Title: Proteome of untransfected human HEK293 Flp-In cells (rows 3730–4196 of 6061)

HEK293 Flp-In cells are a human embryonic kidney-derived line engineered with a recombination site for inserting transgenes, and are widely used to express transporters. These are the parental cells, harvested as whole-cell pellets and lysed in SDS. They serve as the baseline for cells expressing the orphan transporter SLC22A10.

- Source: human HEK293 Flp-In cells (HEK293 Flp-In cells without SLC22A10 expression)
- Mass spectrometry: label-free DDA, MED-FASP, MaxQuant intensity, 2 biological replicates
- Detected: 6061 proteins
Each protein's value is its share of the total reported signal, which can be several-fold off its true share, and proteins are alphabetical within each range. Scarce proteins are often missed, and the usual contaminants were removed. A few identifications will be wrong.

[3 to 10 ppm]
gene	accession	description
A0A1W2PNV4	A0A1W2PNV4	Actin-related protein 2/3 complex subunit 1A
A0A1W2PRB8	A0A1W2PRB8	Cofactor required for Sp1 transcriptional activation subunit 6
AACS	Q86V21	Acetoacetyl-CoA synthetase
AAGAB	Q6PD74	Alpha- and gamma-adaptin-binding protein p34
AAMP	Q13685	Angio-associated migratory cell protein
ABHD14B	Q96IU4	Putative protein-lysine deacylase ABHD14B
ABLIM1	O14639	Actin-binding LIM protein 1
ACOT8	O14734	Acyl-coenzyme A thioesterase 8
ACTR1B	P42025	Beta-centractin
ACYP1	P07311	Acylphosphatase-1
ADAM15	Q13444	Disintegrin and metalloproteinase domain-containing protein 15
ADCY9	O60503	Adenylate cyclase type 9
ADGRL2	O95490	Adhesion G protein-coupled receptor L2
AFG2A	Q8NB90	ATPase family gene 2 protein homolog A
AIDA	Q96BJ3	Axin interactor, dorsalization-associated protein
AIF1L	Q9BQI0	Allograft inflammatory factor 1-like
AKT1	P31749	RAC-alpha serine/threonine-protein kinase
AKT1S1	Q96B36	Proline-rich AKT1 substrate 1
ALG11	Q2TAA5	GDP-Man:Man(3)GlcNAc(2)-PP-Dol alpha-1,2-mannosyltransferase
ALG12	Q9BV10	Dol-P-Man:Man(7)GlcNAc(2)-PP-Dol alpha-1,6-mannosyltransferase
ANK3	Q12955	Ankyrin-3
ANKRD17	O75179	Ankyrin repeat domain-containing protein 17
ANKRD28	O15084	Serine/threonine-protein phosphatase 6 regulatory ankyrin repeat subunit A
ANO6	Q4KMQ2	Anoctamin-6
AP1S2	P56377	AP-1 complex subunit sigma-2
ARFGAP1	Q8N6T3	ADP-ribosylation factor GTPase-activating protein 1
ARHGEF1	Q92888	Rho guanine nucleotide exchange factor 1
ARHGEF7	Q14155	Rho guanine nucleotide exchange factor 7
ARID1B	Q8NFD5	AT-rich interactive domain-containing protein 1B
ARIH2	O95376	E3 ubiquitin-protein ligase ARIH2
ARL2BP	Q9Y2Y0	ADP-ribosylation factor-like protein 2-binding protein
ARL6IP6	Q8N6S5	ADP-ribosylation factor-like protein 6-interacting protein 6
ARMC10	Q8N2F6	Armadillo repeat-containing protein 10
ARMCX3	Q9UH62	Armadillo repeat-containing X-linked protein 3
ARSA	P15289	Arylsulfatase A
ASCC2	Q9H1I8	Activating signal cointegrator 1 complex subunit 2
ATG3	Q9NT62	Ubiquitin-like-conjugating enzyme ATG3
ATG4B	Q9Y4P1	Cysteine protease ATG4B
ATL1	Q8WXF7	Atlastin-1
ATP2B3	Q16720	Plasma membrane calcium-transporting ATPase 3
B4GAT1	O43505	Beta-1,4-glucuronyltransferase 1
BABAM2	Q9NXR7	BRISC and BRCA1-A complex member 2
BAG3	O95817	BAG family molecular chaperone regulator 3
BCAT1	P54687	Branched-chain-amino-acid aminotransferase, cytosolic
BLOC1S1	P78537	Biogenesis of lysosome-related organelles complex 1 subunit 1
BORCS6	Q96GS4	BLOC-1-related complex subunit 6
BRAT1	Q6PJG6	Integrator complex assembly factor BRAT1
BRCC3	P46736	Lys-63-specific deubiquitinase BRCC36
BRK1	Q8WUW1	Protein BRICK1
BRPF1	P55201	Peregrin
BUB1B	O60566	Mitotic checkpoint serine/threonine-protein kinase BUB1 beta
BUD23	O43709	18S rRNA (guanine-N(7))-methyltransferase
C5orf24	Q7Z6I8	UPF0461 protein C5orf24
C6orf120	Q7Z4R8	UPF0669 protein C6orf120
CA8	P35219	Carbonic anhydrase-related protein
CACNA2D1	P54289	Voltage-dependent calcium channel subunit alpha-2/delta-1
CACTIN	Q8WUQ7	Splicing factor Cactin
CBR4	Q8N4T8	3-oxoacyl-[acyl-carrier-protein] reductase
CCDC22	O60826	Coiled-coil domain-containing protein 22
CCNA2	P20248	Cyclin-A2
CCNB2	O95067	G2/mitotic-specific cyclin-B2
CCNL1	Q9UK58	Cyclin-L1
CD44	P16070	CD44 antigen
CDK2AP1	O14519	Cyclin-dependent kinase 2-associated protein 1
CDK5RAP1	Q96SZ6	Mitochondrial tRNA methylthiotransferase CDK5RAP1
CDKN2AIPNL	Q96HQ2	CDKN2AIP N-terminal-like protein
CENPC	Q03188	Centromere protein C
CEP43	O95684	Centrosomal protein 43
CERS6	Q6ZMG9	Ceramide synthase 6
CERT1	Q9Y5P4	Ceramide transfer protein
CFAP54	Q96N23	Cilia- and flagella-associated protein 54
CHAC2	Q8WUX2	Glutathione-specific gamma-glutamylcyclotransferase 2
CHCHD10	Q8WYQ3	Coiled-coil-helix-coiled-coil-helix domain-containing protein 10, mitochondrial
CHEK2	O96017	Serine/threonine-protein kinase Chk2
CHMP2B	Q9UQN3	Charged multivesicular body protein 2b
CINP	Q9BW66	Cyclin-dependent kinase 2-interacting protein
CLASP1	Q7Z460	CLIP-associating protein 1
CLCN7	P51798	H(+)/Cl(-) exchange transporter 7
CLMN	Q96JQ2	Calmin
CNOT10	Q9H9A5	CCR4-NOT transcription complex subunit 10
CNOT2	Q9NZN8	CCR4-NOT transcription complex subunit 2
CNTN1	Q12860	Contactin-1
COA1	Q9GZY4	Cytochrome c oxidase assembly factor 1 homolog
COG1	Q8WTW3	Conserved oligomeric Golgi complex subunit 1
COG3	Q96JB2	Conserved oligomeric Golgi complex subunit 3
COG4	Q9H9E3	Conserved oligomeric Golgi complex subunit 4
COG7	P83436	Conserved oligomeric Golgi complex subunit 7
COL4A2	P08572	Collagen alpha-2(IV) chain
COL6A1	P12109	Collagen alpha-1(VI) chain
COMMD9	Q9P000	COMM domain-containing protein 9
COPS9	Q8WXC6	COP9 signalosome complex subunit 9
COQ6	Q9Y2Z9	Ubiquinone biosynthesis monooxygenase COQ6, mitochondrial
CPNE8	Q86YQ8	Copine-8
CRABP1	P29762	Cellular retinoic acid-binding protein 1
CRLF3	Q8IUI8	Cytokine receptor-like factor 3
CSNK1E	P49674	Casein kinase I isoform epsilon
CTDP1	Q9Y5B0	RNA polymerase II subunit A C-terminal domain phosphatase
CTPS2	Q9NRF8	CTP synthase 2
CTTNBP2NL	Q9P2B4	CTTNBP2 N-terminal-like protein
CUL7	Q14999	Cullin-7
CUSTOS	Q96C57	Protein CUSTOS
CYBA	P13498	Cytochrome b-245 light chain
CYSTM1	Q9H1C7	Cysteine-rich and transmembrane domain-containing protein 1
DBR1	Q9UK59	Lariat debranching enzyme
DCAF1	Q9Y4B6	DDB1- and CUL4-associated factor 1
DCK	P27707	Deoxycytidine kinase
DDX28	Q9NUL7	Probable ATP-dependent RNA helicase DDX28
DGAT1	O75907	Diacylglycerol O-acyltransferase 1
DHPS	P49366	Deoxyhypusine synthase
DHRS2	Q13268	Dehydrogenase/reductase SDR family member 2, mitochondrial
DHX57	Q6P158	Putative ATP-dependent RNA helicase DHX57
DICER1	Q9UPY3	Endoribonuclease Dicer
DIPK2A	Q8NDZ4	Divergent protein kinase domain 2A
DLGAP5	Q15398	Disks large-associated protein 5
DNAJB6	O75190	DnaJ homolog subfamily B member 6
DNAJC2	Q99543	DnaJ homolog subfamily C member 2
DNMT3B	Q9UBC3	DNA (cytosine-5)-methyltransferase 3B
DOHH	Q9BU89	Deoxyhypusine hydroxylase
DPY19L1	Q2PZI1	Protein C-mannosyl-transferase DPY19L1
DPY19L3	Q6ZPD9	Protein C-mannosyl-transferase DPY19L3
DSN1	Q9H410	Kinetochore-associated protein DSN1 homolog
DUS1L	Q6P1R4	tRNA-dihydrouridine(16/17) synthase [NAD(P)(+)]-like
DUSP11	O75319	RNA/RNP complex-1-interacting phosphatase
ELAVL2	Q12926	ELAV-like protein 2
ELP3	Q9H9T3	Elongator complex protein 3
EMB	Q6PCB8	Embigin
EML2	O95834	Echinoderm microtubule-associated protein-like 2
ENPP4	Q9Y6X5	Bis(5'-adenosyl)-triphosphatase ENPP4
EP300	Q09472	Histone acetyltransferase p300
EPHA2	P29317	Ephrin type-A receptor 2
EPHA4	P54764	Ephrin type-A receptor 4
ERAP1	Q9NZ08	Endoplasmic reticulum aminopeptidase 1
ERCC4	Q92889	DNA repair endonuclease XPF
ERGIC2	Q96RQ1	Endoplasmic reticulum-Golgi intermediate compartment protein 2
ERLEC1	Q96DZ1	Endoplasmic reticulum lectin 1
ESRP2	Q9H6T0	Epithelial splicing regulatory protein 2
EXOC3	O60645	Exocyst complex component 3
EZH1	Q92800	Histone-lysine N-methyltransferase EZH1
FAIM	Q9NVQ4	Fas apoptotic inhibitory molecule 1
FAM20B	O75063	Glycosaminoglycan xylosylkinase
FAM241A	Q8N8J7	Uncharacterized protein FAM241A
FAM8A1	Q9UBU6	Protein FAM8A1
FAR2	Q96K12	Fatty acyl-CoA reductase 2
FBRS	Q9HAH7	Probable fibrosin-1
FHOD1	Q9Y613	FH1/FH2 domain-containing protein 1
FN3KRP	Q9HA64	Ketosamine-3-kinase
FOXC1	Q12948	Forkhead box protein C1
FREM2	Q5SZK8	FRAS1-related extracellular matrix protein 2
FYTTD1	Q96QD9	UAP56-interacting factor
GABPA	Q06546	GA-binding protein alpha chain
GALNT3	Q14435	Polypeptide N-acetylgalactosaminyltransferase 3
GATA6	Q92908	Transcription factor GATA-6
GET1	O00258	Guided entry of tail-anchored proteins factor 1
GET4	Q7L5D6	Golgi to ER traffic protein 4 homolog
GGA1	Q9UJY5	ADP-ribosylation factor-binding protein GGA1
GINS4	Q9BRT9	DNA replication complex GINS protein SLD5
GLRX	P35754	Glutaredoxin-1
GLT8D1	Q68CQ7	Glycosyltransferase 8 domain-containing protein 1
GMNN	O75496	Geminin
GNG2	P59768	Guanine nucleotide-binding protein G(I)/G(S)/G(O) subunit gamma-2
GOLGA3	Q08378	Golgin subfamily A member 3
GOLM2	Q6P4E1	Protein GOLM2
GOLT1B	Q9Y3E0	Vesicle transport protein GOT1B
GOSR2	O14653	Golgi SNAP receptor complex member 2
GPN3	Q9UHW5	GPN-loop GTPase 3
GRPEL2	Q8TAA5	GrpE protein homolog 2, mitochondrial
GSTT2B/GSTT2	P0CG30	Glutathione S-transferase theta-2B
GTF2B	Q00403	Transcription initiation factor IIB
GTF2H4	Q92759	General transcription factor IIH subunit 4
GTPBP3	Q969Y2	5-taurinomethyluridine-[tRNA] synthase subunit GTPB3, mitochondrial
GUK1	Q16774	Guanylate kinase
GXYLT1	Q4G148	Glucoside xylosyltransferase 1
HABP2	Q14520	Factor VII-activating protease
HACD2	Q6Y1H2	Very-long-chain (3R)-3-hydroxyacyl-CoA dehydratase 2
HDDC3	Q8N4P3	Guanosine-3',5'-bis(diphosphate) 3'-pyrophosphohydrolase MESH1
HDHD2	Q9H0R4	Haloacid dehalogenase-like hydrolase domain-containing protein 2
HECTD3	Q5T447	E3 ubiquitin-protein ligase HECTD3
HINT3	Q9NQE9	Adenosine 5'-monophosphoramidase HINT3
HLTF	Q14527	Helicase-like transcription factor
HMGXB4	Q9UGU5	HMG domain-containing protein 4
HOMER1	Q86YM7	Homer protein homolog 1
HOOK1	Q9UJC3	Protein Hook homolog 1
HSD17B11	Q8NBQ5	Estradiol 17-beta-dehydrogenase 11
HSPA2	P54652	Heat shock-related 70 kDa protein 2
HSPE1-MOB4	S4R3N1	10 kDa heat shock protein, mitochondrial
IAH1	Q2TAA2	Isoamyl acetate-hydrolyzing esterase 1 homolog
IFI30	P13284	Gamma-interferon-inducible lysosomal thiol reductase
ILK	Q13418	Scaffold protein ILK
INPP5K	Q9BT40	Inositol polyphosphate 5-phosphatase K
INTS10	Q9NVR2	Integrator complex subunit 10
INTS11	Q5TA45	Integrator complex subunit 11
INTS2	Q9H0H0	Integrator complex subunit 2
INTS9	Q9NV88	Integrator complex subunit 9
ITCH	Q96J02	E3 ubiquitin-protein ligase Itchy homolog
ITGA1	P56199	Integrin alpha-1
KCMF1	Q9P0J7	E3 ubiquitin-protein ligase KCMF1
KDM2B	Q8NHM5	Lysine-specific demethylase 2B
KIAA1217	Q5T5P2	Sickle tail protein homolog
KIAA1671	Q9BY89	Uncharacterized protein KIAA1671
KIF20B	Q96Q89	Kinesin-like protein KIF20B
KIF5C	O60282	Kinesin heavy chain isoform 5C
KLHL7	Q8IXQ5	Kelch-like protein 7
LAMTOR4	Q0VGL1	Ragulator complex protein LAMTOR4
LCOR	Q96JN0	Ligand-dependent corepressor
LGALSL	Q3ZCW2	Galectin-related protein
LLGL2	Q6P1M3	LLGL scribble cell polarity complex component 2
LPGAT1	Q92604	Acyl-CoA:lysophosphatidylglycerol acyltransferase 1
LPP	Q93052	Lipoma-preferred partner
LRCH2	Q5VUJ6	Leucine-rich repeat and calponin homology domain-containing protein 2
LRCH3	Q96II8	DISP complex protein LRCH3
LRRC8C	Q8TDW0	Volume-regulated anion channel subunit LRRC8C
LRRFIP2	Q9Y608	Leucine-rich repeat flightless-interacting protein 2
LSM14B	Q9BX40	Protein LSM14 homolog B
LTV1	Q96GA3	Protein LTV1 homolog
MAGOHB	Q96A72	Protein mago nashi homolog 2
MANEAL	Q5VSG8	Glycoprotein endo-alpha-1,2-mannosidase-like protein
MAOA	P21397	Amine oxidase [flavin-containing] A
MAPK14	Q16539	Mitogen-activated protein kinase 14
MEAK7	Q6P9B6	MTOR-associated protein MEAK7
MED15	Q96RN5	Mediator of RNA polymerase II transcription subunit 15
MED17	Q9NVC6	Mediator of RNA polymerase II transcription subunit 17
MED29	Q9NX70	Mediator of RNA polymerase II transcription subunit 29
MED4	Q9NPJ6	Mediator of RNA polymerase II transcription subunit 4
MEMO1	Q9Y316	Protein MEMO1
METTL13	Q8N6R0	eEF1A lysine and N-terminal methyltransferase
METTL15	A6NJ78	12S rRNA N(4)-cytidine methyltransferase METTL15
METTL2B/METTL2A	Q6P1Q9	tRNA N(3)-cytidine methyltransferase METTL2B
MFSD3	Q96ES6	Major facilitator superfamily domain-containing protein 3
MICALL1	Q8N3F8	MICAL-like protein 1
MINPP1	Q9UNW1	Multiple inositol polyphosphate phosphatase 1
MKKS	Q9HB66	Alternative protein MKKS
MLKL	Q8NB16	Mixed lineage kinase domain-like protein
MLLT1	Q03111	Protein ENL
MMP15	P51511	Matrix metalloproteinase-15
MORC3	Q14149	MORC family CW-type zinc finger protein 3
MRPL34	Q9BQ48	Large ribosomal subunit protein bL34m
MRS2	Q9HD23	Magnesium transporter MRS2 homolog, mitochondrial
MT-ATP8	P03928	ATP synthase F(0) complex subunit 8
MT-ND2	P03891	NADH-ubiquinone oxidoreductase chain 2
MTFR1L	Q9H019	Mitochondrial fission regulator 1-like
MTNAP1	Q9BSJ5	Mitochondrial nucleoid-associated protein 1
MTRES1	Q9P0P8	Mitochondrial transcription rescue factor 1
MTX3	Q5HYI7	Metaxin-3
MVD	P53602	Diphosphomevalonate decarboxylase
MYADM	Q96S97	Myeloid-associated differentiation marker
MYLK	Q15746	Myosin light chain kinase, smooth muscle
MYO19	Q96H55	Unconventional myosin-XIX
NDC80	O14777	Kinetochore protein NDC80 homolog
NEDD4L	Q96PU5	E3 ubiquitin-protein ligase NEDD4-like
NEMF	O60524	Ribosome quality control complex subunit NEMF
NEPRO	Q6NW34	Nucleolus and neural progenitor protein
NF1	P21359	Neurofibromin
NF2	P35240	Merlin
NFYA	P23511	Nuclear transcription factor Y subunit alpha
NFYB	P25208	Nuclear transcription factor Y subunit beta
NGEF	Q8N5V2	Ephexin-1
NHERF2	Q15599	Na(+)/H(+) exchange regulatory cofactor NHE-RF2
NIBAN1	Q9BZQ8	Protein Niban 1
NIBAN2	Q96TA1	Protein Niban 2
NLRX1	Q86UT6	NLR family member X1
NOL12	Q9UGY1	Nucleolar protein 12
NOTCH2	Q04721	Neurogenic locus notch homolog protein 2
NRF1	Q16656	Nuclear respiratory factor 1
NSD3	Q9BZ95	Histone-lysine N-methyltransferase NSD3
NSMCE3	Q96MG7	Non-structural maintenance of chromosomes element 3 homolog
NSUN4	Q96CB9	5-cytosine rRNA methyltransferase NSUN4
NUBP1	P53384	Cytosolic Fe-S cluster assembly factor NUBP1
NUDT15	Q9NV35	Nucleotide triphosphate diphosphatase NUDT15
OGFR	Q9NZT2	Opioid growth factor receptor
ORMDL2	Q53FV1	ORM1-like protein 2
OS9	Q13438	Protein OS-9
PACSIN3	Q9UKS6	Protein kinase C and casein kinase substrate in neurons protein 3
PALD1	Q9ULE6	Paladin
PARD3	Q8TEW0	Partitioning defective 3 homolog
PARVA	Q9NVD7	Alpha-parvin
PAWR	Q96IZ0	PRKC apoptosis WT1 regulator protein
PAXIP1	Q6ZW49	PAX-interacting protein 1
PBX1	P40424	Pre-B-cell leukemia transcription factor 1
PBX2	P40425	Pre-B-cell leukemia transcription factor 2
PBXIP1	Q96AQ6	Pre-B-cell leukemia transcription factor-interacting protein 1
PCDH7	O60245	Protocadherin-7
PCF11	O94913	Pre-mRNA cleavage complex 2 protein Pcf11
PCNT	O95613	Pericentrin
PDZD8	Q8NEN9	PDZ domain-containing protein 8
PEX1	O43933	Peroxisomal ATPase PEX1
PEX3	P56589	Peroxisomal biogenesis factor 3
PEX5	P50542	Peroxisomal targeting signal 1 receptor
PHC1	P78364	Polyhomeotic-like protein 1
PHC3	Q8NDX5	Polyhomeotic-like protein 3
PHF23	Q9BUL5	PHD finger protein 23
PHRF1	Q9P1Y6	PHD and RING finger domain-containing protein 1
PIEZO1	Q92508	Piezo-type mechanosensitive ion channel component 1
PIGG	Q5H8A4	GPI ethanolamine phosphate transferase 2, catalytic subunit
PIGK	Q92643	GPI-anchor transamidase
PIGO	Q8TEQ8	GPI ethanolamine phosphate transferase 3, catalytic subunit
PIGU	Q9H490	GPI-anchor transamidase component PIGU
PIK3R2	O00459	Phosphatidylinositol 3-kinase regulatory subunit beta
PIP5K1A	Q99755	Phosphatidylinositol 4-phosphate 5-kinase type-1 alpha
PKN1	Q16512	Serine/threonine-protein kinase N1
PLPBP	O94903	Pyridoxal phosphate homeostasis protein
PLPP1	O14494	Phospholipid phosphatase 1
POGLUT2	Q6UW63	Protein O-glucosyltransferase 2
POLG	P54098	DNA polymerase subunit gamma-1
POLR2F	P61218	DNA-directed RNA polymerases I, II, and III subunit RPABC2
POLR2J3/POLR2J2/POLR2J	Q9H1A7	DNA-directed RNA polymerase II subunit RPB11-b2
POLR3C	Q9BUI4	DNA-directed RNA polymerase III subunit RPC3
POLR3D	P05423	DNA-directed RNA polymerase III subunit RPC4
POP7	O75817	Ribonuclease P protein subunit p20
PPM1B	O75688	Protein phosphatase 1B
PPP2R5C	Q13362	Serine/threonine-protein phosphatase 2A 56 kDa regulatory subunit gamma isoform
PPT2	Q9UMR5	Lysosomal thioesterase PPT2
PRMT3	O60678	Protein arginine N-methyltransferase 3
PRNP	P04156	Major prion protein
PRUNE1	Q86TP1	Exopolyphosphatase PRUNE1
PSEN1	P49768	Presenilin-1
PSMD5	Q16401	26S proteasome non-ATPase regulatory subunit 5
PSMG3	Q9BT73	Proteasome assembly chaperone 3
PSMG4	Q5JS54	Proteasome assembly chaperone 4
PTP4A1	Q93096	Protein tyrosine phosphatase type IVA 1
PTPN13	Q12923	Tyrosine-protein phosphatase non-receptor type 13
PTPN23	Q9H3S7	Tyrosine-protein phosphatase non-receptor type 23
PTTG1IP	P53801	Pituitary tumor-transforming gene 1 protein-interacting protein
PURB	Q96QR8	Transcriptional regulator protein Pur-beta
RAB11A	P62491	Ras-related protein Rab-11A
RAB31	Q13636	Ras-related protein Rab-31
RABGAP1	Q9Y3P9	Rab GTPase-activating protein 1
RADX	Q6NSI4	RPA-related protein RADX
RAF1	P04049	RAF proto-oncogene serine/threonine-protein kinase
RALGAPB	Q86X10	Ral GTPase-activating protein subunit beta
RAMACL	A0A3B3IU46	RNA guanine-N7 methyltransferase-activating subunit-like protein
RAP2C	Q9Y3L5	Ras-related protein Rap-2c
RB1	P06400	Retinoblastoma-associated protein
RBM45	Q8IUH3	RNA-binding protein 45
RBMS1	P29558	RNA-binding motif, single-stranded-interacting protein 1
RCC1L	Q96I51	RCC1-like G exchanging factor-like protein
RDH10	Q8IZV5	Retinol dehydrogenase 10
REEP2	Q9BRK0	Receptor expression-enhancing protein 2
RFX1	P22670	MHC class II regulatory factor RFX1
RHBDD2	Q6NTF9	Rhomboid domain-containing protein 2
RIC8A	Q9NPQ8	Chaperone Ric-8A
RMND1	Q9NWS8	Required for meiotic nuclear division protein 1 homolog
RNASEH2C	Q8TDP1	Ribonuclease H2 subunit C
RNASET2	O00584	Ribonuclease T2
RPP25L	Q8N5L8	Ribonuclease P protein subunit p25-like protein
RPS6KA1	Q15418	Ribosomal protein S6 kinase alpha-1
RSRC1	Q96IZ7	Serine/Arginine-related protein 53
RTCA	O00442	RNA 3'-terminal phosphate cyclase
RUSF1	Q96GQ5	RUS family member 1
SAAL1	Q96ER3	Protein SAAL1
SALL2	Q9Y467	Sal-like protein 2
SBF1	O95248	Myotubularin-related protein 5
SCFD2	Q8WU76	Sec1 family domain-containing protein 2
SCLY	Q96I15	Selenocysteine lyase
SDHD	O14521	Succinate dehydrogenase [ubiquinone] cytochrome b small subunit, mitochondrial
SELENOO	Q9BVL4	Protein adenylyltransferase SelO, mitochondrial
SELENOT	P62341	Thioredoxin reductase-like selenoprotein T
SEPTIN6	Q14141	Septin-6
SETD1A	O15047	Histone-lysine N-methyltransferase SETD1A
SETD2	Q9BYW2	Histone-lysine N-methyltransferase SETD2
SGTB	Q96EQ0	Small glutamine-rich tetratricopeptide repeat-containing protein beta
SKP2	Q13309	S-phase kinase-associated protein 2
SLC17A5	Q9NRA2	Sialin
SLC1A4	P43007	Neutral amino acid transporter A
SLC25A10	Q9UBX3	Mitochondrial dicarboxylate carrier
SLC30A9	Q6PML9	Proton-coupled zinc antiporter SLC30A9, mitochondrial
SLC35E1	Q96K37	Solute carrier family 35 member E1
SLC41A3	Q96GZ6	Solute carrier family 41 member 3
SLC5A6	Q9Y289	Sodium-dependent multivitamin transporter
SLC7A5	Q01650	Large neutral amino acids transporter small subunit 1
SMIM12	Q96EX1	Small integral membrane protein 12
SMIM20	Q8N5G0	Small integral membrane protein 20
SNCA	P37840	Alpha-synuclein
SNF8	Q96H20	Vacuolar-sorting protein SNF8
SORBS1	Q9BX66	Sorbin and SH3 domain-containing protein 1
SPC25	Q9HBM1	Kinetochore protein Spc25
SPECC1	Q5M775	Cytospin-B
SPINT2	O43291	Kunitz-type protease inhibitor 2
SPNS1	Q9H2V7	Protein spinster homolog 1
SPOUT1	Q5T280	28S rRNA (uridine-N(3))-methyltransferase
SPRYD7	Q5W111	SPRY domain-containing protein 7
STEEP1	Q9H5V9	STING ER exit protein
STK3	Q13188	Serine/threonine-protein kinase 3
STX16	O14662	Syntaxin-16
SUPT4H1	P63272	Transcription elongation factor SPT4
SVIL	O95425	Supervillin
SYNE3	Q6ZMZ3	Nesprin-3
SZRD1	Q7Z422	SUZ RNA-binding domain-containing
TADA3	O75528	Transcriptional adapter 3
TAF2	Q6P1X5	Transcription initiation factor TFIID subunit 2
TAF4	O00268	Transcription initiation factor TFIID subunit 4
TAF5L	O75529	TAF5-like RNA polymerase II p300/CBP-associated factor-associated factor 65 kDa subunit 5L
TAF6L	Q9Y6J9	TAF6-like RNA polymerase II p300/CBP-associated factor-associated factor 65 kDa subunit 6L
TAP1	Q03518	Antigen peptide transporter 1
TARBP1	Q13395	tRNA (guanosine(18)-2'-O)-methyltransferase TARBP1
TATDN1	Q6P1N9	Deoxyribonuclease TATDN1
TBC1D23	Q9NUY8	TBC1 domain family member 23
TBC1D31	Q96DN5	TBC1 domain family member 31
TBC1D9B	Q66K14	TBC1 domain family member 9B
TDP1	Q9NUW8	Tyrosyl-DNA phosphodiesterase 1
TFAP4	Q01664	Transcription factor AP-4
TFB1M	Q8WVM0	Dimethyladenosine transferase 1, mitochondrial
TGFBR1	P36897	TGF-beta receptor type-1
THG1L	Q9NWX6	Probable tRNA(His) guanylyltransferase
THTPA	Q9BU02	Thiamine-triphosphatase
THUMPD1	Q9NXG2	THUMP domain-containing protein 1
THUMPD3	Q9BV44	tRNA (guanine(6)-N(2))-methyltransferase THUMP3
TIGAR	Q9NQ88	Fructose-2,6-bisphosphatase TIGAR
TMEM147	Q9BVK8	BOS complex subunit TMEM147
TMEM160	Q9NX00	Transmembrane protein 160
TMEM245	Q9H330	Transmembrane protein 245
TMEM259	Q4ZIN3	Membralin
TMEM87A	Q8NBN3	Transmembrane protein 87A
TNIP2	Q8NFZ5	TNFAIP3-interacting protein 2
TOPBP1	Q92547	DNA topoisomerase 2-binding protein 1
TPM2	P07951	Tropomyosin beta chain
TPRKB	Q9Y3C4	EKC/KEOPS complex subunit TPRKB
TRAFD1	O14545	TRAF-type zinc finger domain-containing protein 1
TRAPPC5	Q8IUR0	Trafficking protein particle complex subunit 5
TRIM65	Q6PJ69	E3 ubiquitin-protein ligase TRIM65
TRIOBP	Q9H2D6	TRIO and F-actin-binding protein
TSPAN13/TSPAN31	O95857	Tetraspanin-13
TSPYL2	Q9H2G4	Testis-specific Y-encoded-like protein 2
TSTD1	Q8NFU3	Thiosulfate:glutathione sulfurtransferase
TTC27	Q6P3X3	Tetratricopeptide repeat protein 27
TXNDC15	Q96J42	Thioredoxin domain-containing protein 15
TYW1/TYW1B	Q9NV66	S-adenosyl-L-methionine-dependent tRNA 4-demethylwyosine synthase TYW1
UBAP2	Q5T6F2	Ubiquitin-associated protein 2
UBE2E1	P51965	Ubiquitin-conjugating enzyme E2 E1
UBE2R2	Q712K3	Ubiquitin-conjugating enzyme E2 R2
UBE3A	Q05086	Ubiquitin-protein ligase E3A
UBE3C	Q15386	Ubiquitin-protein ligase E3C
UBE4B	O95155	Ubiquitin conjugation factor E4 B
UGT8	Q16880	2-hydroxyacylsphingosine 1-beta-galactosyltransferase
UNC119B	A6NIH7	Protein unc-119 homolog B
UNG	P13051	Uracil-DNA glycosylase
UQCC3	Q6UW78	Ubiquinol-cytochrome-c reductase complex assembly factor 3
USF2	Q15853	Upstream stimulatory factor 2
USP30	Q70CQ3	Ubiquitin carboxyl-terminal hydrolase 30
VAC14	Q08AM6	Protein VAC14 homolog
VCAN	P13611	Versican core protein
VEZT	Q9HBM0	Vezatin
VPS18	Q9P253	Vacuolar protein sorting-associated protein 18 homolog
VPS33B	Q9H267	Vacuolar protein sorting-associated protein 33B
VPS35L	Q7Z3J2	VPS35 endosomal protein-sorting factor-like
VPS36	Q86VN1	Vacuolar protein-sorting-associated protein 36
VPS53	Q5VIR6	Vacuolar protein sorting-associated protein 53 homolog
VPS72	Q15906	Vacuolar protein sorting-associated protein 72 homolog
VWA3B	Q502W6	von Willebrand factor A domain-containing protein 3B
WASF2	Q9Y6W5	Actin-binding protein WASF2
WASHC2C/WASHC2A	Q9Y4E1	WASH complex subunit 2C
WASL	O00401	Actin nucleation-promoting factor WASL
WDR76	Q9H967	WD repeat-containing protein 76
WFS1	O76024	Wolframin
WLS	Q5T9L3	Protein wntless homolog
XPO6	Q96QU8	Exportin-6
XRN1	Q8IZH2	5'-3' exoribonuclease 1
YIPF2	Q9BWQ6	Protein YIPF2
YIPF3	Q9GZM5	Protein YIPF3
YTHDF1	Q9BYJ9	YTH domain-containing family protein 1
ZBTB33	Q86T24	Transcriptional regulator Kaiso
ZNF281	Q9Y2X9	Zinc finger protein 281
ZNF622	Q969S3	Cytoplasmic 60S subunit biogenesis factor ZNF622
ZNF787	Q6DD87	Zinc finger protein 787
ZNHIT2	Q9UHR6	Zinc finger HIT domain-containing protein 2
ZNRD2	O60232	Protein ZNRD2
ZSWIM8	A7E2V4	Zinc finger SWIM domain-containing protein 8
ZYX	Q15942	Zyxin